Proteome of whole day-4 adult Caenorhabditis elegans GABAergic reporter worms, mock-exposed (1 to 247 of 3213)

Adult hermaphrodites of a C. elegans strain that expresses GFP in GABAergic neurons from the unc-47 promoter were grown in liquid culture on E. coli OP50. FUdR, which blocks DNA synthesis and so prevents progeny, kept the population age-synchronized. The worms were mock-exposed with water from day 1 of adulthood and harvested as whole animals on day 4.

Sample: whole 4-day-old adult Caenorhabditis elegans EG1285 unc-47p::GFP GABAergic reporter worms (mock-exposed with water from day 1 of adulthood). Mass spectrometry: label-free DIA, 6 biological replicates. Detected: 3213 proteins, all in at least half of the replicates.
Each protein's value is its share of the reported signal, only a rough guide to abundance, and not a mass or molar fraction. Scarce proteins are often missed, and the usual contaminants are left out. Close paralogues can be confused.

eef-1A.1 (Elongation factor 1-alpha): 41000 ppm; act-5 (Actin): 37000 ppm; vit-2 (Vitellogenin-2): 33000 ppm; act-4 (Actin-4): 29000 ppm; vit-6 (Vitellogenin-6): 21000 ppm; htz-1 (Histone H2A.V): 16000 ppm; atp-1 (ATP synthase subunit alpha, mitochondrial): 15000 ppm; vit-5 (Vitellogenin-5): 13000 ppm; ahcy-1 (Adenosylhomocysteinase): 12000 ppm; unc-54 (Myosin-4): 9600 ppm; vdac-1 (Probable voltage-dependent anion-selective channel): 9000 ppm; gpd-3 (Glyceraldehyde-3-phosphate dehydrogenase 3): 8700 ppm; lec-6 (Galectin): 8100 ppm; cpn-3 (Calponin-homology (CH) domain-containing protein): 8000 ppm; ant-1.1 (ADP/ATP translocase): 7700 ppm; eef-2 (Elongation factor 2): 7200 ppm; mlc-3 (Myosin, essential light chain): 7100 ppm; far-2 (Fatty-acid and retinol-binding protein 2): 6500 ppm; atp-2 (ATP synthase subunit beta, mitochondrial): 5600 ppm; lec-1 (32 kDa beta-galactoside-binding lectin): 5500 ppm; F46H5.3 (Probable arginine kinase F46H5.3): 5200 ppm; alh-8 (Probable methylmalonate-semialdehyde/malonate-semialdehyde dehydrogenase [acylating], mitochondrial): 5000 ppm; his-1 (Histone H4): 4500 ppm; rps-4 (Small ribosomal subunit protein eS4): 4200 ppm; rplp-2.1 (Large ribosomal subunit protein P2): 4100 ppm; rps-25 (Small ribosomal subunit protein eS25): 4000 ppm; vha-8 (V-type proton ATPase subunit E): 3700 ppm; rps-10 (S10_plectin domain-containing protein): 3700 ppm.
lev-11 (Tropomyosin isoforms a/b/d/f): 3700 ppm; acer-1 (Acetyl-CoA hydrolase): 3600 ppm; aldo-2 (Fructose-bisphosphate aldolase 2): 3500 ppm; eef-1B.2 (Probable elongation factor 1-beta/1-delta 2): 3400 ppm; nlp-77 (DUF148 domain-containing protein): 3400 ppm; his-11/his-41/his-48/… (Histone H2B 1): 3300 ppm; fipr-21 (FIP (Fungus-Induced Protein) Related): 3300 ppm; CELE_Y69A2AR.18 (ATP synthase subunit gamma): 3300 ppm; ndk-1 (Nucleoside diphosphate kinase): 3200 ppm; rplp-0 (Large ribosomal subunit protein uL10): 3100 ppm; rpl-7A (Large ribosomal subunit protein eL8): 3100 ppm; rps-2 (Small ribosomal subunit protein uS5): 3000 ppm; rpl-5 (Large ribosomal subunit protein uL18): 3000 ppm; CELE_D1054.10 (DUF1525 domain-containing protein): 2900 ppm; perm-4 (PERMeable eggshell): 2900 ppm; ubq-2 (Ubiquitin-ribosomal protein eL40 fusion protein): 2900 ppm; mai-2 (ATPase inhibitor mai-2, mitochondrial): 2900 ppm; hsp-90 (Heat shock protein 90): 2800 ppm; ucr-1 (Cytochrome b-c1 complex subunit 1, mitochondrial): 2800 ppm; rps-0 (Small ribosomal subunit protein uS2): 2800 ppm; rps-13 (Small ribosomal subunit protein uS15): 2800 ppm; ran-1 (GTP-binding nuclear protein ran-1): 2800 ppm; prdx-2 (Peroxiredoxin prdx-2): 2700 ppm; rpl-7 (Large ribosomal subunit protein uL30): 2700 ppm; CELE_Y22D7AL.10 (10 kDa heat shock protein, mitochondrial): 2700 ppm; F01G4.6 (Phosphate carrier protein, mitochondrial): 2600 ppm; vha-13 (V-type proton ATPase catalytic subunit A): 2600 ppm; aldo-1 (Fructose-bisphosphate aldolase 1): 2500 ppm.
adh-1 (Alcohol dehydrogenase 1): 2400 ppm; mdh-1 (Malate dehydrogenase, cytoplasmic): 2400 ppm; lbp-2 (Fatty acid-binding protein homolog 2): 2400 ppm; ech-6 (Probable enoyl-CoA hydratase, mitochondrial): 2300 ppm; rps-18 (40S ribosomal protein S18): 2300 ppm; hsp-60 (Chaperonin homolog Hsp-60, mitochondrial): 2200 ppm; acdh-1 (Acyl CoA DeHydrogenase): 2200 ppm; mel-32 (Serine hydroxymethyltransferase): 2200 ppm; aco-2 (Probable aconitate hydratase, mitochondrial): 2200 ppm; atp-3 (ATP synthase subunit O, mitochondrial): 2100 ppm; pdi-2 (Protein disulfide-isomerase 2): 2100 ppm; pdi-3 (Protein disulfide-isomerase): 2100 ppm; hsp-1 (Heat shock protein hsp-1): 2100 ppm; hsp-3 (Heat shock 70 kDa protein C): 2100 ppm; par-5 (14-3-3-like protein 1): 2100 ppm; tpi-1 (Triosephosphate isomerase): 2100 ppm; unc-87 (Protein unc-87): 2000 ppm; rpl-10a (Large ribosomal subunit protein uL1): 2000 ppm; rpl-38 (Large ribosomal subunit protein eL38): 2000 ppm; tba-2 (Tubulin alpha-2 chain): 2000 ppm; rpl-19 (Large ribosomal subunit protein eL19): 1900 ppm; rps-20 (40S ribosomal protein S20): 1900 ppm; mdh-2 (Malate dehydrogenase, mitochondrial): 1900 ppm; cey-2 (CSD domain-containing protein): 1900 ppm; rpl-4 (Large ribosomal subunit protein uL4): 1900 ppm; sams-1 (Probable S-adenosylmethionine synthase 1): 1900 ppm; gdh-1 (Glutamate dehydrogenase): 1800 ppm; CELE_W10C8.5 (arginine kinase): 1800 ppm.
rpl-13 (Large ribosomal subunit protein eL13): 1800 ppm; rpl-36 (Large ribosomal subunit protein eL36): 1800 ppm; rpl-18 (Large ribosomal subunit protein eL18): 1800 ppm; pfn-1 (Profilin-1): 1800 ppm; msp-63 (Major sperm protein 63): 1700 ppm; cts-1 (Probable citrate synthase, mitochondrial): 1700 ppm; rpl-6 (Large ribosomal subunit protein eL6): 1700 ppm; rpl-18A (Large ribosomal subunit protein eL20): 1700 ppm; acbp-1 (Acyl-CoA-binding protein homolog 1): 1700 ppm; pgk-1 (Probable phosphoglycerate kinase): 1700 ppm; unc-27 (Troponin I 2): 1700 ppm; rpl-23 (Large ribosomal subunit protein uL14): 1700 ppm; R05D3.6 (Putative ATP synthase subunit epsilon, mitochondrial): 1700 ppm; nol-58 (Nop domain-containing protein): 1600 ppm; sca-1 (Calcium-transporting ATPase): 1600 ppm; atp-4 (ATP synthase-coupling factor 6, mitochondrial): 1600 ppm; idha-1 (Probable isocitrate dehydrogenase [NAD] subunit alpha, mitochondrial): 1600 ppm; hsp-16.48 (Heat shock protein Hsp-16.48/Hsp-16.49): 1600 ppm; T19H12.2 (Acidic leucine-rich nuclear phosphoprotein 32-related protein 2): 1600 ppm; rpl-3 (Large ribosomal subunit protein uL3): 1600 ppm; rps-23 (Small ribosomal subunit protein uS12): 1600 ppm; pck-2 (phosphoenolpyruvate carboxykinase (GTP)): 1600 ppm; rps-21 (Small ribosomal subunit protein eS21): 1600 ppm; rps-6 (Small ribosomal subunit protein eS6): 1500 ppm; tct-1 (Translationally-controlled tumor protein homolog): 1500 ppm; rpl-12 (Large ribosomal subunit protein uL11): 1500 ppm; rps-9 (Small ribosomal subunit protein uS4): 1500 ppm; gst-7 (Probable glutathione S-transferase 7): 1500 ppm.
pfn-2 (Profilin-2): 1500 ppm; rps-14 (Small ribosomal subunit protein uS11): 1500 ppm; dim-1 (Disorganized muscle protein 1): 1500 ppm; rpl-34 (60S ribosomal protein L34): 1400 ppm; cpi-1 (Cystatin cpi-1): 1400 ppm; enol-1 (Enolase): 1400 ppm; ttr-15 (Transthyretin-like protein 15): 1400 ppm; rpl-30 (Ribosomal_L7Ae domain-containing protein): 1400 ppm; CELE_Y37E3.8 (60S ribosomal protein L27a): 1400 ppm; pcca-1 (Propionyl-CoA carboxylase alpha chain, mitochondrial): 1400 ppm; rps-3A (Small ribosomal subunit protein eS1): 1400 ppm; mup-2 (Troponin T): 1400 ppm; clik-1 (CaLponIn-liKe proteins): 1400 ppm; rpl-8 (Large ribosomal subunit protein uL2): 1400 ppm; pccb-1 (Propionyl Coenzyme A Carboxylase Beta subunit): 1300 ppm; smo-1 (Small ubiquitin-related modifier): 1300 ppm; vha-9 (Probable V-type proton ATPase subunit F): 1300 ppm; rps-3 (Small ribosomal subunit protein uS3): 1300 ppm; unc-15 (Paramyosin): 1300 ppm; asg-2 (Probable ATP synthase subunit g 2, mitochondrial): 1300 ppm; tbb-2 (Tubulin beta-2 chain): 1300 ppm; rps-7 (Small ribosomal subunit protein eS7): 1300 ppm; CELE_ZK813.3 (Secreted protein): 1300 ppm; mlc-2 (Myosin regulatory light chain 2): 1200 ppm; anc-1 (Nuclear anchorage protein 1): 1200 ppm; tkt-1 (Transket_pyr domain-containing protein): 1200 ppm; pck-1 (phosphoenolpyruvate carboxykinase (GTP)): 1200 ppm; fln-1 (FiLamiN (Actin binding protein) homolog): 1200 ppm.
myo-3 (Myosin-3): 1200 ppm; CELE_ZC373.2 (Secreted protein): 1200 ppm; CELE_R07E4.3 (Cytochrome b-c1 complex subunit 8): 1200 ppm; CELE_F29B9.11 (Cytochrome c oxidase polypeptide VIIc): 1200 ppm; sars-1 (Probable serine--tRNA ligase, cytoplasmic): 1200 ppm; hpo-18 (ATP synthase subunit epsilon, mitochondrial): 1200 ppm; icl-1 (Bifunctional glyoxylate cycle protein): 1100 ppm; ule-5 (Uterine Lumin Expressed/locailized): 1100 ppm; sdha-1 (Succinate dehydrogenase [ubiquinone] flavoprotein subunit, mitochondrial): 1100 ppm; vha-12 (V-type proton ATPase subunit B 1): 1100 ppm; rps-22 (Ribosomal Protein, Small subunit): 1100 ppm; hsp-110 (Heat shock protein 110): 1100 ppm; lec-2 (Galectin): 1100 ppm; pmt-2 (Phosphoethanolamine N-methyltransferase 2): 1100 ppm; phb-2 (Mitochondrial prohibitin complex protein 2): 1100 ppm; clec-63 (C-type LECtin): 1100 ppm; CELE_F53H4.2 (DUF725 domain-containing protein): 1100 ppm; cgh-1 (ATP-dependent RNA helicase cgh-1): 1100 ppm; cox-6c (COX6C domain-containing protein): 1100 ppm; rps-27 (Small ribosomal subunit protein eS27): 1100 ppm; F08B12.4 (Uncharacterized protein F08B12.4): 1100 ppm; pab-1 (Polyadenylate-binding protein): 1000 ppm; asp-1 (Aspartic protease 1): 1000 ppm; ccg-1 (Conserved Cysteine/Glycine domain protein): 1000 ppm; oatr-1 (Probable ornithine aminotransferase, mitochondrial): 1000 ppm; hsp-25 (SHSP domain-containing protein): 1000 ppm; pdhb-1 (Pyruvate dehydrogenase E1 component subunit beta, mitochondrial): 1000 ppm; attf-2 (AT hook Transcription Factor family): 1000 ppm.
C45B2.1 (Neuropeptide-Like Protein): 1000 ppm; C23G10.2 (RutC family protein C23G10.2): 990 ppm; C07D8.6 (Aldo_ket_red domain-containing protein): 980 ppm; hsp-12.2 (Heat shock protein Hsp-12.2): 980 ppm; dct-16 (DAF-16/FOXO Controlled, germline Tumor affecting): 970 ppm; rpl-14 (60S ribosomal protein L14): 970 ppm; fbp-1 (fructose-bisphosphatase): 970 ppm; rps-28 (Small ribosomal subunit protein eS28): 970 ppm; CELE_D1086.10 (DUF281 domain-containing protein): 960 ppm; fum-1 (Probable fumarate hydratase, mitochondrial): 960 ppm; CELE_Y47G6A.15 (DUF148 domain-containing protein): 960 ppm; msp-77 (Major sperm protein 77/79): 950 ppm; got-2.2 (Aspartate aminotransferase): 950 ppm; sip-1 (Stress-induced protein 1): 950 ppm; CELE_ZC247.1 (63 kDa sperm flagellar membrane protein): 940 ppm; rpl-36A (Large ribosomal subunit protein eL42): 940 ppm; rpl-9 (Large ribosomal subunit protein uL6): 930 ppm; CELE_T23E7.2 (Aggrecan core protein): 920 ppm; let-754 (Adenylate kinase): 920 ppm; eef-1G (Probable elongation factor 1-gamma): 910 ppm; hip-1 (STI1 domain-containing protein): 910 ppm; pyp-1 (Inorganic pyrophosphatase 1): 910 ppm; tsn-1 (Staphylococcal nuclease domain-containing protein): 900 ppm; cyc-2.1 (Cytochrome c 2.1): 900 ppm; lea-1 (Plant Late Embryo Abundant (LEA) related): 900 ppm; rab-11.1 (Ras-related protein rab-11.1): 900 ppm; alh-1 (Aldedh domain-containing protein): 880 ppm; hsp-6 (Heat shock protein hsp-6): 880 ppm.
rps-12 (Small ribosomal subunit protein eS12): 880 ppm; acp-6 (ACid Phosphatase family): 880 ppm; inf-1 (Eukaryotic initiation factor 4A): 880 ppm; tnt-2 (TropoNin T): 870 ppm; tag-18 (Uncharacterized protein): 870 ppm; cyn-7 (Peptidyl-prolyl cis-trans isomerase 7): 870 ppm; rps-16 (Small ribosomal subunit protein uS9): 870 ppm; hsp-4 (Endoplasmic reticulum chaperone BiP homolog): 860 ppm; hphd-1 (Hydroxyacid-oxoacid transhydrogenase, mitochondrial): 860 ppm; ldh-1 (L-lactate dehydrogenase): 850 ppm; aco-1 (Cytoplasmic aconitate hydratase): 850 ppm; cyn-5 (Peptidyl-prolyl cis-trans isomerase 5): 850 ppm; pbs-6 (Proteasome subunit beta type-1): 840 ppm; tth-1 (Thymosin beta): 840 ppm; ftt-2 (14-3-3-like protein 2): 840 ppm; rpl-31 (Large ribosomal subunit protein eL31): 820 ppm; rps-5 (Small ribosomal subunit protein uS7): 820 ppm; lec-5 (Galectin): 820 ppm; F37C4.5 (Protein F37C4.5): 820 ppm; ifb-1 (Intermediate filament protein ifb-1): 820 ppm; idh-1 (Isocitrate dehydrogenase): 820 ppm; crt-1 (Calreticulin): 810 ppm; rpl-10L (Large ribosomal subunit protein uL16): 800 ppm; rpn-2 (26S proteasome non-ATPase regulatory subunit 1): 790 ppm; atp-5 (ATP synthase subunit d, mitochondrial): 790 ppm; rack-1 (Small ribosomal subunit protein RACK1): 790 ppm; rbm-3.2 (RRM domain-containing protein): 780 ppm; marb-1 (Isochorismatase domain-containing protein): 770 ppm.
pygl-1 (Alpha-1,4 glucan phosphorylase): 770 ppm; ule-3 (Uterine Lumin Expressed/locailized): 770 ppm; eat-6 (Sodium/potassium-transporting ATPase subunit alpha): 760 ppm; pdi-1 (Protein disulfide-isomerase 1): 760 ppm; rpl-22 (Large ribosomal subunit protein eL22): 760 ppm; CELE_T02G5.7 (Acetyl-CoA C-acetyltransferase): 760 ppm; CELE_Y63D3A.7 (NADH dehydrogenase [ubiquinone] 1 alpha subcomplex subunit 2): 750 ppm; icd-2 (Nascent polypeptide-associated complex subunit alpha): 750 ppm; cey-3 (CSD domain-containing protein): 750 ppm; rps-30 (40S ribosomal protein S30): 750 ppm; rps-11 (40S ribosomal protein S11): 740 ppm; rpl-23A.1 (Large ribosomal subunit protein uL23A): 740 ppm; ola-1 (Obg-like ATPase 1): 730 ppm; CELE_Y37E3.17 (FAD dependent oxidoreductase): 730 ppm; lap-2 (Putative aminopeptidase W07G4.4): 730 ppm; cpl-1 (Cathepsin L-like): 720 ppm; pud-2.1 (Protein Up-regulated in Daf-2(Gf)): 720 ppm; phb-1 (Mitochondrial prohibitin complex protein 1): 720 ppm; ril-1 (RNAi-Induced Longevity): 720 ppm; gpdh-2 (Probable glycerol-3-phosphate dehydrogenase 2): 710 ppm; adk-1 (Adenosine kinase): 700 ppm; cyn-3 (Peptidyl-prolyl cis-trans isomerase 3): 700 ppm; CELE_ZK809.3 (NADH dehydrogenase [ubiquinone] 1 beta subcomplex subunit 6): 700 ppm.

Translation elongation factors, actins and several vitellogenins lead the list. Vitellogenins are yolk proteins made in the adult intestine and carried to the germline, so they make up a large part of a reproductive hermaphrodite. Body-wall muscle proteins such as myosin unc-54, tropomyosin and arginine kinase also rank high, alongside mitochondrial ATP synthase subunits.